# Anp32a, Acidic leucine-rich nuclear phosphoprotein 32 family member A in Mus musculus [O35381] (entries 1 to 261 of 522)

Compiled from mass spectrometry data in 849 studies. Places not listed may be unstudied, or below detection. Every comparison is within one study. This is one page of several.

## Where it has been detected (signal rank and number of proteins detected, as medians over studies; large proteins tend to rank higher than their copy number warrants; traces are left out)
- splenic marginal zone B cells: no. 35 of 4900 (1 study)
- marginal zone B cells: no. 35 of 4900 (1 study)
- CD4+ T cells: no. 52 of 6100 (9 studies, middle half 38 to 110)
- rod photoreceptors: no. 22 of 1100 (1 study)
- bone marrow inflammatory monocytes: no. 57 of 6700 (1 study)
- microglia: no. 58 of 5600 (10 studies, middle half 42 to 140)
- forebrain excitatory neurons: no. 65 of 4700 (1 study)
- mast cells: no. 80 of 6600 (1 study)
- thymus: no. 88 of 7800 (3 studies, 76 to 140)
- spleen T cells: no. 62 of 3300 (1 study)
- neuroblastoma tumor: no. 99 of 8200 (2 studies, 82 to 120)
- splenic red pulp macrophages: no. 89 of 6400 (1 study)
- embryonic cerebral cortex: no. 92 of 6200 (2 studies, 53 to 130)
- activated splenocytes: no. 85 of 5000 (1 study)
- spleen: no. 100 of 6100 (13 studies, middle half 85 to 160)
- preMegE bone marrow progenitors: no. 84 of 4200 (1 study)
- spleen B cells: no. 100 of 5900 (2 studies, 99 to 110)
- neural retina: no. 110 of 6200 (2 studies, 100 to 120)
- peritoneal macrophages: no. 120 of 6800 (1 study)
- peritoneal mast cells: no. 100 of 4700 (1 study)
- dentate gyrus granule cell layer: no. 94 of 3700 (1 study)
- neocortex: no. 110 of 5100 (1 study)
- natural killer cells: no. 110 of 4600 (2 studies, 81 to 130)
- lung tumor-derived cells: no. 70 of 1800 (1 study)
- peritoneal exudate cells: no. 120 of 4700 (1 study)
- hepatoma cells: no. 160 of 8600 (1 study)
- B cells: no. 130 of 6000 (3 studies, 70 to 750)
- granulosa cells: no. 99 of 3200 (1 study)
- hematopoietic progenitor cells: no. 140 of 6600 (1 study)
- γδT17 cells: no. 140 of 6100 (1 study)
- cortical GFP-negative cells: no. 120 of 3900 (2 studies, 100 to 130)
- ovary: no. 160 of 6900 (2 studies, 140 to 170)
- leukemia stem cells: no. 150 of 6100 (2 studies, 79 to 230)
- pluripotent stem cells: no. 160 of 7000 (1 study)
- kidney glomerulus: no. 190 of 8800 (1 study)
- preCFU-E bone marrow progenitors: no. 140 of 4400 (1 study)
- splenic CD4+ T cells: no. 88 of 1700 (1 study)
- spinal cord macrophages: no. 200 of 8400 (1 study)
- cone photoreceptors: no. 72 of 1100 (1 study)
- pancreatic epithelial cells: no. 160 of 5400 (1 study)
- sublingual gland: no. 140 of 3900 (1 study)
- blood progenitor cells: no. 200 of 8300 (1 study)
- retina: no. 120 of 3000 (16 studies, middle half 71 to 220)
- liver endothelial cells: no. 150 of 4100 (1 study)
- naive CD8+ T cells: no. 160 of 4700 (2 studies, 40 to 280)
- midbrain: no. 170 of 5100 (1 study)
- pre-B cells: no. 130 of 3000 (2 studies, 57 to 210)
- glomerular endothelial cells: no. 160 of 4000 (1 study)
- Hoxb8 progenitor cells: no. 180 of 4800 (1 study)
- RAW264.7 cells: no. 190 of 4900 (5 studies, 140 to 1600)
- pancreatic cancer organoids: no. 190 of 5100 (1 study)
- T-cell blasts: no. 180 of 4100 (1 study)
- Th2 cells: no. 230 of 7200 (2 studies, 140 to 330)
- anterior presomitic mesoderm: no. 240 of 7500 (1 study)
- GT1-7 cells: no. 170 of 3700 (1 study)
- liver sinusoidal endothelial cells: no. 230 of 6500 (1 study)
- small intestine: no. 210 of 5200 (3 studies, 170 to 650)
- cultured microglia: no. 240 of 7000 (1 study)
- posterior presomitic mesoderm: no. 250 of 7400 (1 study)
- head: no. 220 of 5800 (1 study)
- somites: no. 250 of 7500 (1 study)
- pancreatic cancer cells: no. 250 of 7100 (1 study)
- CD8+ T cells: no. 230 of 6100 (14 studies, middle half 130 to 400)
- AML cells: no. 220 of 5600 (1 study)
- lymph node T cells: no. 250 of 7000 (1 study)
- neural progenitor cells: no. 150 of 2400 (3 studies, 130 to 190)
- BV-2 cells: no. 240 of 6000 (5 studies, 180 to 590)
- peripheral nerve: no. 170 of 2900 (1 study)
- cortico-hippocampal neurons: no. 200 of 3800 (1 study)
- bone marrow pro/pre-B cells: no. 210 of 4200 (1 study)
- fetal liver HSPCs: no. 200 of 3800 (1 study)
- T cells: no. 230 of 5100 (4 studies, 140 to 380)
- activated B cells: no. 300 of 7800 (2 studies, 220 to 380)
- bone marrow neutrophils: no. 210 of 3700 (4 studies, 120 to 360)
- Hoxb8-derived neutrophils: no. 220 of 3900 (1 study)
- Ba/F3 cells: no. 250 of 4900 (3 studies, 170 to 510)
- tenocytes: no. 280 of 6200 (1 study)
- renal proximal tubule cells: no. 160 of 2000 (1 study)
- CGR8 cells: no. 280 of 6000 (1 study)
- intestine: no. 280 of 6000 (4 studies, 110 to 1400)
- lung neutrophils: no. 230 of 4000 (2 studies, 140 to 320)
- LSK hematopoietic stem and progenitor cells: no. 140 of 1500 (1 study)
- embryonic stem cells: no. 260 of 4900 (24 studies, middle half 180 to 380)
- RAW264.7 cells (Mus musculus with Streptococcus suis): no. 200 of 2800 (1 study)
- skin fibroblasts: no. 280 of 5400 (1 study)
- cortical thymic epithelial cells: no. 210 of 2900 (1 study)
- pancreatic islets: no. 290 of 5500 (7 studies, 190 to 600)
- gastruloids: no. 280 of 5000 (1 study)
- small cell lung cancer cells: no. 300 of 5700 (1 study)
- activated CD4+ T cells: no. 280 of 4600 (2 studies, 160 to 400)
- muscle stem cells: no. 310 of 5900 (2 studies, 280 to 340)
- activated T cells: no. 200 of 2300 (1 study)
- bone marrow: no. 210 of 2600 (5 studies, 180 to 320)
- bone marrow stromal cells: no. 120 of 800 (1 study)
- glomerulus: no. 280 of 4200 (5 studies, 180 to 550)
- Paneth cells: no. 300 of 4600 (1 study)
- cerebellum: no. 260 of 3400 (11 studies, middle half 220 to 390)
- tear fluid: no. 160 of 1300 (2 studies, 39 to 280)
- Hoxb8-derived macrophages: no. 320 of 5100 (2 studies, 290 to 340)
- Th17 cells: no. 300 of 4600 (2 studies, 280 to 320)
- cortical cultures: no. 230 of 2700 (2 studies, 200 to 270)
- glomeruli: no. 440 of 9700 (1 study)
- cortical cultures (Mus musculus with Human alphaherpesvirus 1): no. 290 of 4100 (1 study)
- cytotoxic T cells: no. 370 of 6600 (5 studies, 290 to 420)
- cortical neurons (Mus musculus with West Nile virus): no. 320 of 4800 (1 study)
- brain endothelial cells: no. 260 of 3100 (7 studies, 57 to 790)
- lung: no. 330 of 5000 (22 studies, middle half 220 to 600)
- forebrain: no. 330 of 4700 (2 studies, 180 to 480)
- gonadal white adipocytes: no. 420 of 7600 (1 study)
- lung endothelial cells: no. 140 of 900 (1 study)
- brain interstitial fluid: no. 110 of 510 (1 study)
- spinal cord neural stem cells: no. 360 of 5400 (1 study)
- femur: no. 380 of 6200 (1 study)
- intestinal organoids: no. 340 of 4600 (3 studies, 250 to 710)
- reprogrammed hepatocytes: no. 310 of 3800 (1 study)
- alveolar type 2 cells: no. 310 of 3700 (1 study)
- MutuDC cells: no. 400 of 6400 (1 study)
- macrophages: no. 370 of 5500 (2 studies, 340 to 410)
- forearm bone: no. 410 of 6400 (1 study)
- submandibular gland: no. 320 of 3900 (1 study)
- thoracic aorta: no. 460 of 7900 (1 study)
- preosteoclasts: no. 390 of 5600 (1 study)
- hippocampal CA pyramidal cell layer: no. 320 of 3800 (1 study)
- Neuro-2a cells: no. 440 of 6900 (3 studies, 210 to 710)
- pelvis: no. 420 of 6100 (1 study)
- mesangial cells: no. 320 of 3500 (1 study)
- naive CD4+ T cells: no. 320 of 3500 (4 studies, 62 to 1300)
- astrocytes: no. 450 of 6800 (2 studies, 360 to 540)
- blood basophils: no. 340 of 3700 (1 study)
- primary hepatocytes: no. 390 of 4900 (2 studies, 140 to 640)
- blastocyst: no. 360 of 4200 (5 studies, 84 to 2500)
- epididymal white adipose tissue: no. 420 of 5500 (4 studies, 340 to 790)
- Paneth cells (Mus musculus with Salmonella enterica): no. 390 of 4600 (1 study)
- cochlea: no. 220 of 1500 (1 study)
- LM3 cells: no. 440 of 5800 (1 study)
- gonadal adipose tissue: no. 470 of 6400 (1 study)
- hematopoietic stem cells: no. 230 of 1500 (3 studies, 230 to 560)
- large intestine: no. 510 of 7300 (1 study)
- right atrium: no. 450 of 5500 (2 studies, 420 to 470)
- tail tendon: no. 290 of 2300 (1 study)
- immortalized macrophages: no. 420 of 4900 (1 study)
- trachea: no. 220 of 1300 (1 study)
- bEnd.3 cells: no. 440 of 5300 (2 studies, 330 to 550)
- AML12 cells: no. 390 of 3900 (2 studies, 370 to 400)
- left atrium: no. 450 of 5300 (2 studies, 450 to 460)
- immortalized bone marrow-derived macrophages: no. 420 of 4400 (5 studies, 380 to 560)
- bone marrow monocytes: no. 400 of 4100 (1 study)
- circle of Willis: no. 400 of 4000 (1 study)
- lung fibroblasts: no. 540 of 7100 (1 study)
- MPC3 cells: no. 330 of 2500 (1 study)
- subcutaneous white adipose tissue: no. 510 of 6100 (3 studies, 330 to 670)
- stomach: no. 570 of 7700 (3 studies, 260 to 720)
- intestinal epithelial cells: no. 560 of 7300 (1 study)
- mIMCD-3 cells: no. 470 of 5100 (2 studies, 240 to 700)
- lens: no. 370 of 3100 (2 studies, 290 to 450)
- CLU177 cells: no. 430 of 4100 (1 study)
- spermatocytes: no. 560 of 7000 (1 study)
- cortical neurons: no. 470 of 4900 (9 studies, middle half 350 to 640)
- prostate: no. 380 of 3100 (2 studies, 310 to 440)
- BMA3.1A7 cells: no. 510 of 5500 (1 study)
- RIL-175 cells: no. 300 of 1900 (1 study)
- lung tumor: no. 520 of 5500 (1 study)
- spinal cord stem cell cultures: no. 490 of 4900 (1 study)
- fibroblasts: no. 570 of 6400 (2 studies, 380 to 750)
- distal colon: no. 560 of 6000 (1 study)
- IMG microglial cells: no. 640 of 7700 (2 studies, 440 to 850)
- proximal colon: no. 570 of 5900 (1 study)
- calvarial osteoblasts: no. 510 of 4800 (1 study)
- olfactory bulb: no. 420 of 3200 (2 studies, 300 to 550)
- prefrontal cortex: no. 560 of 5600 (4 studies, 200 to 1200)
- Renca cells: no. 240 of 920 (1 study)
- cornea: no. 250 of 1000 (2 studies, 190 to 310)
- colon: no. 460 of 3400 (11 studies, middle half 350 to 760)
- cecum: no. 510 of 4200 (1 study)
- neural stem cells: no. 470 of 3600 (4 studies, 170 to 1000)
- cecal submucosal edema: no. 360 of 2100 (1 study)
- bone marrow-derived dendritic cells: no. 450 of 3200 (1 study)
- cardiac outflow tract: no. 630 of 6200 (1 study)
- retinal progenitor cells: no. 560 of 4700 (1 study)
- kidney medullary cells: no. 530 of 4200 (1 study)
- E0771 cells: no. 650 of 6000 (1 study)
- synovial fluid: no. 370 of 2000 (1 study)
- muscle-tendon junction: no. 490 of 3400 (1 study)
- forepaw: no. 500 of 3500 (1 study)
- right ventricle: no. 590 of 4800 (4 studies, 410 to 720)
- calvaria: no. 580 of 4600 (1 study)
- abscess interface (Mus musculus with Staphylococcus aureus): no. 400 of 2200 (1 study)
- heart endothelial cells: no. 250 of 820 (1 study)
- cerebral cortex: no. 590 of 4500 (15 studies, middle half 490 to 670)
- colonic mucus: no. 340 of 1500 (1 study)
- NIH-3T3 cells: no. 620 of 4900 (7 studies, 350 to 2100)
- lens fiber cells: no. 420 of 2300 (1 study)
- pancreas: no. 740 of 7000 (3 studies, 570 to 800)
- iKras PDAC cells: no. 630 of 5100 (1 study)
- kidney cortex: no. 380 of 1800 (1 study)
- induced regulatory T cells: no. 550 of 3800 (1 study)
- dentate gyrus: no. 620 of 4700 (1 study)
- back skin: no. 540 of 3600 (1 study)
- brain: no. 600 of 4400 (42 studies, middle half 440 to 780)
- hippocampal neurons: no. 790 of 7300 (2 studies, 740 to 850)
- embryo: no. 690 of 5400 (2 studies, 180 to 1200)
- plantaris muscle: no. 160 of 300 (1 study)
- Hepa 1-6 cells: no. 740 of 6100 (2 studies, 310 to 1200)
- adipose tissue: no. 780 of 6500 (1 study)
- muscle: no. 570 of 3500 (1 study)
- LLC cells: no. 720 of 5500 (1 study)
- ear dermis: no. 430 of 2000 (1 study)
- embryonic fibroblasts: no. 730 of 5500 (25 studies, middle half 430 to 1000)
- liver: no. 660 of 4500 (92 studies, middle half 500 to 1000)
- jejunum: no. 670 of 4500 (4 studies, 240 to 1500)
- NCU10K cells: no. 590 of 3600 (1 study)
- C2C12 myoblasts: no. 410 of 1700 (1 study)
- striatum: no. 680 of 4600 (10 studies, middle half 350 to 800)
- cardiac endothelial cells: no. 470 of 2100 (1 study)
- embryonic heart ventricle: no. 230 of 500 (1 study)
- 3T3-L1 adipocytes: no. 560 of 3000 (1 study)
- J774A.1 cells: no. 790 of 5900 (1 study)
- skin: no. 530 of 2600 (4 studies, 230 to 1700)
- intestinal dendritic cells: no. 250 of 580 (1 study)
- brown adipose tissue: no. 640 of 3800 (10 studies, middle half 420 to 790)
- back skin dermis: no. 450 of 1900 (1 study)
- heart: no. 610 of 3400 (35 studies, middle half 530 to 770)
- cortex: no. 610 of 3400 (4 studies, 480 to 1400)
- heart left ventricle: no. 620 of 3500 (6 studies, 150 to 1900)
- Y1 cells: no. 620 of 3400 (1 study)
- hippocampus: no. 670 of 4100 (43 studies, middle half 510 to 800)
- cancer-associated fibroblasts: no. 790 of 5500 (1 study)
- seminal vesicle: no. 250 of 560 (1 study)
- skeletal muscle endothelial cells: no. 300 of 810 (1 study)
- motor cortex: no. 490 of 2100 (1 study)
- lineage-negative bone marrow cells: no. 690 of 4000 (1 study)
- left ventricle: no. 740 of 4600 (7 studies, 230 to 800)
- colon crypt stem cells: no. 440 of 1600 (1 study)
- Pfa1 embryonic fibroblasts: no. 480 of 1900 (1 study)
- kidney: no. 780 of 4800 (26 studies, middle half 620 to 950)
- morula: no. 640 of 3300 (3 studies, 320 to 740)
- brainstem: no. 790 of 5000 (2 studies, 660 to 930)
- cornea (Mus musculus with Homo sapiens): no. 330 of 830 (1 study)
- colon (Mus musculus with Citrobacter rodentium): no. 790 of 4700 (1 study)
- B16-F10 cells: no. 990 of 7400 (1 study)
- lung adenocarcinoma cells: no. 870 of 5500 (1 study)
- kidney abscess (Mus musculus with Staphylococcus aureus): no. 530 of 2100 (1 study)
- alveolar macrophages: no. 740 of 4000 (1 study)
- testis: no. 870 of 5500 (8 studies, middle half 740 to 1100)
- 4-cell embryo: no. 670 of 3300 (2 studies, 450 to 890)
- visceral adipose tissue: no. 940 of 6300 (2 studies, 900 to 980)
- B16 cells: no. 900 of 5600 (1 study)
- monocytic MDSCs: no. 520 of 1900 (1 study)
- C2C12 myotubes: no. 740 of 3800 (3 studies, 390 to 1500)
- hepatocytes: no. 880 of 5300 (4 studies, 81 to 2500)
- sciatic nerve: no. 910 of 5500 (6 studies, 340 to 2200)
- colon epithelial cells: no. 940 of 5800 (4 studies, 690 to 2600)
- type II pneumocytes: no. 500 of 1600 (1 study)
- embryo head: no. 1100 of 7400 (1 study)
- spinal cord: no. 720 of 3300 (5 studies, 570 to 1300)
- nucleus accumbens: no. 520 of 1700 (4 studies, 380 to 640)
- hypothalamus: no. 800 of 3900 (9 studies, middle half 470 to 1300)
- kidney tubules: no. 1000 of 6100 (2 studies, 850 to 1200)
- cultured hippocampal neurons: no. 870 of 4400 (1 study)
- muscle satellite cells: no. 680 of 2700 (1 study)
- Pfa1 cells: no. 840 of 4100 (1 study)